Title: Mytilus galloprovincialis AM593_10491 (peptidylprolyl isomerase)

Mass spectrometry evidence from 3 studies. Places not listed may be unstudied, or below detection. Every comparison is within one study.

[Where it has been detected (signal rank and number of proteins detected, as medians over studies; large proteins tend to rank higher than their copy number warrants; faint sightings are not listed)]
- oocytes: rank 450 of 2700 (1 study)
- gill: rank 800 of 3600 (1 study)
- hemocytes: rank 520 of 1100 (1 study)